== Cox4i1 (Cytochrome c oxidase subunit 4 isoform 1, mitochondrial) in Mus musculus [P19783] (entries 1 to 299 of 599) ==

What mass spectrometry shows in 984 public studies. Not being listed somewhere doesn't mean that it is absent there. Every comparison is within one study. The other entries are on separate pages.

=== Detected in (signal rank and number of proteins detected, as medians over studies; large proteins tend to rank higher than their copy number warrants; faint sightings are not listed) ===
• gastric epithelial cells — rank 16 of 4400 (1 study)
• adipose tissue — rank 28 of 6500 (1 study)
• kidney tubules — rank 32 of 6100 (2 studies, 28 to 35)
• left ventricle — rank 30 of 4700 (6 studies, 14 to 130)
• intestinal epithelial cells — rank 40 of 7300 (1 study)
• small intestine epithelium — rank 42 of 4200 (2 studies, 41 to 43)
• primary hepatocytes — rank 46 of 4900 (2 studies, 39 to 52)
• stomach — rank 59 of 7700 (3 studies, 51 to 140)
• right ventricle — rank 50 of 4800 (4 studies, 26 to 82)
• large intestine — rank 70 of 7300 (1 study)
• hepatoma cells — rank 78 of 8600 (1 study)
• heart — rank 52 of 3300 (39 studies, middle half 30 to 92)
• Purkinje cells — rank 52 of 2600 (1 study)
• heart infarct border zone — rank 57 of 2900 (1 study)
• liver-recruited macrophages — rank 77 of 4600 (1 study)
• sperm — rank 75 of 4200 (3 studies, 45 to 130)
• small intestine — rank 88 of 5200 (3 studies, 63 to 410)
• brown adipose tissue — rank 76 of 3800 (12 studies, middle half 40 to 93)
• left atrium — rank 96 of 5300 (2 studies, 72 to 120)
• round spermatids — rank 100 of 6100 (2 studies, 85 to 120)
• kidney — rank 92 of 4600 (29 studies, middle half 53 to 220)
• cardiac outflow tract — rank 110 of 6200 (1 study)
• splenic red pulp macrophages — rank 110 of 6400 (1 study)
• forearm bone — rank 110 of 6400 (1 study)
• calvaria — rank 98 of 4600 (1 study)
• cerebral cortex — rank 98 of 4400 (16 studies, middle half 82 to 200)
• pelvis — rank 120 of 6100 (1 study)
• intestinal crypts — rank 90 of 3800 (2 studies, 20 to 160)
• gonadal adipose tissue — rank 120 of 6400 (1 study)
• γδT17 cells — rank 120 of 6100 (1 study)
• soleus muscle — rank 81 of 2700 (9 studies, middle half 68 to 110)
• right atrium — rank 120 of 5500 (2 studies, 82 to 150)
• cone photoreceptors — rank 54 of 1100 (1 study)
• colon epithelial cells — rank 110 of 4700 (5 studies, 25 to 490)
• cerebellum — rank 97 of 3400 (11 studies, middle half 59 to 200)
• cortical cultures (Mus musculus with Human alphaherpesvirus 1) — rank 110 of 4100 (1 study)
• skeletal muscle fibers — rank 68 of 1500 (3 studies, 30 to 83)
• frontal cortex — rank 94 of 2800 (2 studies, 48 to 140)
• GT1-7 cells — rank 110 of 3700 (1 study)
• colon absorptive progenitor cells — rank 74 of 1600 (1 study)
• hepatocytes — rank 110 of 3600 (6 studies, 23 to 550)
• dentate gyrus — rank 120 of 3800 (2 studies, 30 to 200)
• skeletal muscle — rank 100 of 3000 (18 studies, middle half 82 to 150)
• cardiomyocytes — rank 76 of 1600 (4 studies, 18 to 180)
• colon enterocytes — rank 75 of 1500 (1 study)
• tibialis anterior muscle — rank 85 of 1900 (4 studies, 75 to 110)
• brainstem — rank 110 of 3300 (1 study)
• cortical GFP-negative cells — rank 120 of 3900 (2 studies, 110 to 140)
• diaphragm — rank 150 of 6100 (1 study)
• spinal cord — rank 110 of 3300 (6 studies, 87 to 660)
• extensor digitorum longus muscle — rank 110 of 3400 (2 studies, 89 to 140)
• striatum — rank 140 of 4600 (10 studies, middle half 110 to 190)
• cecum — rank 140 of 4200 (1 study)
• gastrocnemius muscle — rank 100 of 2300 (8 studies, middle half 74 to 110)
• peritoneal macrophages — rank 180 of 6800 (1 study)
• heart left ventricle — rank 110 of 2500 (8 studies, middle half 60 to 170)
• hypothalamus — rank 130 of 3600 (10 studies, middle half 90 to 140)
• brain endothelial cells — rank 130 of 3700 (6 studies, 53 to 310)
• olfactory bulb — rank 120 of 3200 (2 studies, 110 to 130)
• corpus callosum — rank 160 of 5100 (2 studies, 140 to 170)
• brain — rank 150 of 4400 (44 studies, middle half 100 to 290)
• hippocampal neurons — rank 190 of 7300 (2 studies, 88 to 300)
• hippocampus — rank 140 of 4000 (49 studies, middle half 94 to 220)
• muscle-tendon junction — rank 130 of 3400 (1 study)
• colon crypt stem cells — rank 94 of 1600 (1 study)
• Y1 cells — rank 140 of 3400 (1 study)
• proximal colon — rank 180 of 5900 (1 study)
• glomerulus — rank 150 of 4200 (5 studies, 30 to 450)
• bone marrow-derived dendritic cells (Mus musculus with Murine coronavirus) — rank 120 of 2600 (1 study)
• subcutaneous white adipose tissue — rank 190 of 6100 (3 studies, 120 to 190)
• kidney glomerulus — rank 220 of 8800 (1 study)
• cortex — rank 120 of 2500 (5 studies, 22 to 270)
• circle of Willis — rank 150 of 4000 (1 study)
• hippocampal CA pyramidal cell layer — rank 150 of 3800 (1 study)
• intestinal villus — rank 80 of 1000 (1 study)
• intestinal smooth muscle — rank 78 of 960 (1 study)
• cortical neurons — rank 180 of 4900 (9 studies, middle half 160 to 800)
• medial prefrontal cortex — rank 120 of 2400 (1 study)
• intestinal crypt (Paneth cell-enriched) — rank 80 of 1000 (1 study)
• oocytes and preimplantation embryos — rank 130 of 2600 (1 study)
• forebrain excitatory neurons — rank 170 of 4700 (1 study)
• distal colon — rank 200 of 6000 (1 study)
• hematopoietic progenitor cells — rank 220 of 6600 (1 study)
• triceps brachii muscle — rank 120 of 2000 (1 study)
• germinal vesicle oocytes — rank 160 of 3800 (2 studies, 120 to 200)
• heart endothelial cells — rank 77 of 820 (1 study)
• MIN6 cells — rank 200 of 5600 (2 studies, 170 to 230)
• glomeruli — rank 270 of 9700 (1 study)
• muscle — rank 160 of 3500 (3 studies, 150 to 400)
• colon secretory progenitor cells — rank 93 of 1100 (1 study)
• thymus — rank 240 of 7800 (3 studies, 130 to 260)
• mixed forebrain culture — rank 160 of 3300 (1 study)
• dorsal root ganglion — rank 250 of 7900 (3 studies, 220 to 570)
• gonadal white adipocytes — rank 250 of 7600 (1 study)
• bone marrow-derived dendritic cells — rank 160 of 2900 (2 studies, 120 to 190)
• caudate putamen — rank 110 of 1500 (1 study)
• inhibitory forebrain neurons — rank 180 of 3800 (1 study)
• suprachiasmatic nucleus — rank 110 of 1500 (1 study)
• motor cortex — rank 140 of 2100 (1 study)
• small cell lung cancer cells — rank 230 of 5700 (1 study)
• J774A.1 cells — rank 230 of 5900 (1 study)
• type II pneumocytes — rank 120 of 1600 (1 study)
• medial forebrain bundle — rank 120 of 1500 (1 study)
• microglia — rank 230 of 5600 (10 studies, middle half 140 to 440)
• bone marrow inflammatory monocytes — rank 250 of 6700 (1 study)
• MEF cells — rank 220 of 5100 (1 study)
• ovary — rank 260 of 6900 (2 studies, 210 to 310)
• oocytes — rank 140 of 2000 (8 studies, middle half 94 to 250)
• macrophages — rank 240 of 5500 (2 studies, 200 to 280)
• intestine — rank 250 of 6000 (4 studies, 42 to 830)
• Neuro-2a cells — rank 230 of 5200 (4 studies, 89 to 470)
• alveolar macrophages — rank 210 of 4000 (1 study)
• ventral mesencephalon — rank 120 of 1500 (1 study)
• dentate gyrus granule cell layer — rank 200 of 3700 (1 study)
• prostate — rank 180 of 3100 (2 studies, 160 to 210)
• primary neurons — rank 240 of 5000 (2 studies, 160 to 310)
• Hepa 1-6 cells — rank 260 of 6100 (2 studies, 170 to 350)
• embryonic cerebral cortex — rank 270 of 6200 (2 studies, 120 to 410)
• osteoclasts — rank 200 of 3400 (1 study)
• liver — rank 230 of 4300 (99 studies, middle half 120 to 400)
• intestinal organoids — rank 230 of 4600 (3 studies, 130 to 310)
• BV-2 cells — rank 270 of 6000 (5 studies, 200 to 590)
• cortico-hippocampal neurons — rank 220 of 3800 (1 study)
• thalamus — rank 260 of 5200 (2 studies, 100 to 410)
• retina — rank 200 of 3000 (16 studies, middle half 140 to 490)
• B cells — rank 280 of 6000 (3 studies, 200 to 3700)
• spinal cord macrophages — rank 330 of 8400 (1 study)
• cortical cultures — rank 190 of 2700 (2 studies, 120 to 260)
• cultured microglia — rank 300 of 7000 (1 study)
• quadriceps muscle — rank 200 of 3100 (3 studies, 94 to 240)
• aorta — rank 190 of 2800 (6 studies, 110 to 400)
• spleen — rank 290 of 6300 (12 studies, middle half 200 to 880)
• kidney cortex — rank 150 of 1700 (2 studies, 130 to 180)
• aortic root — rank 180 of 2400 (1 study)
• pancreatic islets — rank 280 of 5500 (7 studies, 120 to 1400)
• fetal liver HSPCs — rank 230 of 3800 (1 study)
• 3T3-L1 adipocytes — rank 210 of 3000 (1 study)
• colon — rank 230 of 3400 (11 studies, middle half 210 to 260)
• MII oocytes — rank 240 of 3800 (4 studies, 170 to 460)
• granulosa cells — rank 220 of 3200 (1 study)
• marginal zone B cells — rank 280 of 4900 (1 study)
• splenic marginal zone B cells — rank 280 of 4900 (1 study)
• cerebral microvessels — rank 200 of 2300 (1 study)
• neuroblastoma tumor — rank 370 of 8200 (2 studies, 240 to 500)
• late 2-cell embryo — rank 300 of 5200 (2 studies, 240 to 350)
• primary myoblasts — rank 290 of 5000 (2 studies, 220 to 360)
• colon epithelium (Mus musculus with Citrobacter rodentium) — rank 330 of 6300 (1 study)
• 1-cell embryo — rank 190 of 2000 (2 studies, 170 to 200)
• lung — rank 310 of 5400 (20 studies, middle half 240 to 590)
• Hoxb8-derived macrophages — rank 300 of 5100 (2 studies, 160 to 440)
• leukemia stem cells — rank 330 of 6100 (2 studies, 220 to 440)
• blastocyst — rank 270 of 4200 (5 studies, 99 to 440)
• back skin dermis — rank 190 of 1900 (1 study)
• submandibular gland — rank 270 of 3900 (1 study)
• thoracic aorta — rank 290 of 4400 (2 studies, 120 to 460)
• pulmonary artery smooth muscle cells — rank 200 of 2200 (1 study)
• colon tuft cells — rank 130 of 830 (1 study)
• cecal submucosal edema — rank 200 of 2100 (1 study)
• pancreatic epithelial cells — rank 320 of 5400 (1 study)
• T cells — rank 320 of 5100 (4 studies, 200 to 640)
• late 1-cell embryo — rank 320 of 5200 (2 studies, 260 to 380)
• LM3 cells — rank 340 of 5800 (1 study)
• subcutaneous adipose tissue — rank 350 of 6200 (2 studies, 340 to 370)
• IMG microglial cells — rank 400 of 7700 (2 studies, 320 to 480)
• CGR8 cells — rank 360 of 6000 (1 study)
• ventral tegmental area — rank 260 of 3200 (1 study)
• ear dermis — rank 210 of 2000 (1 study)
• pancreatic cancer organoids — rank 340 of 5100 (1 study)
• calvarial osteoblasts — rank 330 of 4800 (1 study)
• Hoxb8 progenitor cells — rank 330 of 4800 (1 study)
• femur — rank 290 of 3700 (2 studies, 130 to 450)
• 2-cell embryo — rank 200 of 1800 (2 studies, 200 to 210)
• C2C12 myotubes — rank 290 of 3700 (4 studies, 100 to 560)
• neural retina — rank 380 of 6200 (2 studies, 170 to 600)
• prefrontal cortex — rank 370 of 5600 (4 studies, 240 to 560)
• bone marrow pro/pre-B cells — rank 320 of 4200 (1 study)
• sciatic nerve — rank 360 of 5500 (6 studies, 210 to 1800)
• EpH4 cells — rank 220 of 1800 (1 study)
• CD8+ T cells — rank 410 of 6500 (15 studies, middle half 320 to 730)
• trachea — rank 180 of 1300 (1 study)
• spleen B cells — rank 390 of 5900 (2 studies, 310 to 480)
• rectus femoris muscle — rank 270 of 2700 (1 study)
• Hoxb8-derived neutrophils — rank 320 of 3900 (1 study)
• CD4+ T cells — rank 410 of 6100 (9 studies, middle half 300 to 630)
• metaphase II oocytes — rank 210 of 1600 (1 study)
• activated B cells — rank 460 of 7800 (2 studies, 430 to 500)
• embryonic fibroblasts — rank 370 of 4800 (26 studies, middle half 280 to 650)
• hippocampal graft (Homo sapiens with Mus musculus) — rank 460 of 7600 (1 study)
• morula — rank 260 of 2400 (4 studies, 99 to 300)
• visceral adipose tissue — rank 420 of 6300 (2 studies, 400 to 450)
• spermatogonia — rank 420 of 5900 (2 studies, 290 to 550)
• mini-oocytes — rank 420 of 6000 (1 study)
• bone marrow — rank 280 of 2600 (5 studies, 120 to 410)
• kidney (Mus musculus with Mouse kidney parvovirus) — rank 250 of 2100 (1 study)
• AML12 cells — rank 350 of 4100 (3 studies, 330 to 650)
• kidney abscess (Mus musculus with Staphylococcus aureus) — rank 250 of 2100 (1 study)
• embryo — rank 410 of 5400 (2 studies, 160 to 650)
• lung tumor — rank 390 of 5000 (2 studies, 280 to 510)
• natural killer cells — rank 380 of 4600 (2 studies, 140 to 610)
• 8-cell embryo — rank 250 of 1900 (4 studies, 190 to 300)
• MutuDC cells — rank 460 of 6400 (1 study)
• preosteoclasts — rank 420 of 5600 (1 study)
• monocytic MDSCs — rank 250 of 1900 (1 study)
• epididymal white adipose tissue — rank 400 of 4800 (5 studies, 200 to 560)
• BMA3.1A7 cells — rank 430 of 5500 (1 study)
• pancreatic beta cells — rank 300 of 2700 (2 studies, 100 to 500)
• paw skin — rank 490 of 6900 (2 studies, 420 to 560)
• superior mesenteric artery — rank 290 of 2400 (1 study)
• Hoxb8-FL cells — rank 300 of 2600 (1 study)
• pancreas — rank 310 of 2700 (5 studies, 190 to 600)
• ileum (Mus musculus with Schistosoma mansoni) — rank 200 of 1100 (1 study)
• 4-cell embryo — rank 250 of 1700 (4 studies, 210 to 280)
• back skin — rank 360 of 3600 (1 study)
• cancer-associated fibroblasts — rank 450 of 5500 (1 study)
• pluripotent stem cells — rank 510 of 7000 (1 study)
• peritoneal exudate cells — rank 420 of 4700 (1 study)
• RAW264.7 cells — rank 390 of 3800 (6 studies, 190 to 600)
• colon (Mus musculus with Citrobacter rodentium) — rank 430 of 4700 (1 study)
• testis — rank 460 of 5200 (9 studies, middle half 160 to 640)
• hippocampal slice culture — rank 270 of 1800 (1 study)
• flexor digitorum brevis muscle — rank 260 of 1700 (1 study)
• abscess interface (Mus musculus with Staphylococcus aureus) — rank 300 of 2200 (1 study)
• bEnd.3 cells — rank 470 of 5300 (2 studies, 380 to 560)
• immortalized macrophages — rank 380 of 3400 (2 studies, 310 to 450)
• skeletal muscle endothelial cells — rank 180 of 810 (1 study)
• NSC-34 cells — rank 520 of 6300 (1 study)
• spermatocytes — rank 540 of 7000 (1 study)
• pericytes — rank 460 of 5000 (1 study)
• bone marrow-derived macrophages — rank 390 of 3600 (13 studies, middle half 220 to 570)
• pancreatic ductal adenocarcinoma xenograft (Homo sapiens with Mus musculus) — rank 350 of 2800 (1 study)
• bone marrow monocytes — rank 420 of 4100 (1 study)
• nucleus accumbens — rank 270 of 1700 (4 studies, 130 to 1100)
• immortalized bone marrow-derived macrophages — rank 440 of 4400 (5 studies, 240 to 1400)
• muscle stem cells — rank 510 of 5900 (2 studies, 350 to 680)
• full-grown oocytes — rank 380 of 3200 (2 studies, 140 to 620)
• astrocytes — rank 560 of 6800 (2 studies, 84 to 1000)
• NCU10K cells — rank 410 of 3600 (1 study)
• forebrain — rank 460 of 4700 (2 studies, 340 to 590)
• hematopoietic stem cells — rank 270 of 1500 (3 studies, 230 to 460)
• neural progenitor cells — rank 430 of 4000 (2 studies, 240 to 630)
• pancreatic cancer cells — rank 590 of 7100 (1 study)
• mIMCD-3 cells — rank 500 of 5100 (2 studies, 450 to 560)
• jejunum — rank 480 of 4500 (4 studies, 93 to 900)
• C2C12 cells — rank 560 of 6100 (2 studies, 350 to 760)
• preCFU-E bone marrow progenitors — rank 480 of 4400 (1 study)
• rod photoreceptors — rank 240 of 1100 (1 study)
• AML cells — rank 550 of 5600 (1 study)
• colonic mucus — rank 290 of 1500 (1 study)
• NIH-3T3 cells — rank 500 of 4600 (8 studies, middle half 340 to 650)
• cardiac endothelial cells — rank 340 of 2100 (1 study)
• spinal cord stem cell cultures — rank 520 of 4900 (1 study)
• gonadal white adipose tissue — rank 240 of 1000 (1 study)
• anterior presomitic mesoderm — rank 660 of 7500 (1 study)
• naive CD8+ T cells — rank 520 of 4700 (2 studies, 400 to 640)
• bone marrow-derived macrophages (Mus musculus with Mycobacterium avium) — rank 350 of 2100 (1 study)
• CLU177 cells — rank 490 of 4100 (1 study)
• embryonic stem cells — rank 540 of 4900 (26 studies, middle half 330 to 720)
• ileum — rank 310 of 1600 (3 studies, 190 to 310)
• tenocytes — rank 620 of 6200 (1 study)
• cortical astrocytes — rank 490 of 3900 (2 studies, 250 to 730)
• naive CD4+ T cells — rank 470 of 3500 (4 studies, 460 to 970)
• blood progenitor cells — rank 730 of 8300 (1 study)
• pre-B cells — rank 440 of 3000 (2 studies, 210 to 680)
• somites — rank 700 of 7500 (1 study)
• skin — rank 420 of 2600 (4 studies, 230 to 710)
• RIL-175 cells — rank 360 of 1900 (1 study)
• mast cells — rank 670 of 6600 (1 study)
• Ba/F3 cells — rank 590 of 4900 (3 studies, 280 to 860)
• preMegE bone marrow progenitors — rank 550 of 4200 (1 study)
• splenic CD4+ T cells — rank 350 of 1700 (1 study)
• cytotoxic T cells — rank 690 of 6600 (5 studies, 520 to 800)
• aortic arch — rank 350 of 1700 (3 studies, 200 to 560)
• N9 microglia — rank 680 of 6300 (1 study)
• glomerular endothelial cells — rank 540 of 4000 (1 study)
• lung adenocarcinoma cells — rank 640 of 5500 (1 study)
• sublingual gland — rank 550 of 3900 (1 study)
• gastruloids — rank 620 of 5000 (1 study)
• feces (microbial community with Mus musculus) — rank 230 of 680 (3 studies, 120 to 460)
• posterior presomitic mesoderm — rank 760 of 7400 (1 study)
• Pfa1 embryonic fibroblasts — rank 390 of 1900 (1 study)
• CT26 cells — rank 410 of 2100 (1 study)
• spinal cord neural stem cells — rank 660 of 5400 (1 study)
• T-cell blasts — rank 590 of 4100 (1 study)
• retinal progenitor cells — rank 640 of 4700 (1 study)
• bone marrow neutrophils — rank 590 of 4000 (3 studies, 200 to 950)
• lacrimal gland — rank 360 of 1500 (1 study)
• cortical thymic epithelial cells — rank 510 of 2900 (1 study)
• head — rank 720 of 5800 (1 study)
• liver sinusoidal endothelial cells — rank 770 of 6500 (1 study)
• Pfa1 cells — rank 610 of 4100 (1 study)
• fibroblasts — rank 770 of 6400 (2 studies, 760 to 780)
• tendon — rank 540 of 3000 (2 studies, 260 to 820)
• bone marrow myeloid cells — rank 170 of 300 (1 study)
• Paneth cells (Mus musculus with Salmonella enterica) — rank 680 of 4600 (1 study)
• mesangial cells — rank 590 of 3500 (1 study)
• Paneth cells — rank 680 of 4600 (1 study)
• renal proximal tubule cells — rank 460 of 2000 (1 study)
• activated CD4+ T cells — rank 690 of 4600 (2 studies, 650 to 730)
• embryonic heart ventricle — rank 230 of 500 (1 study)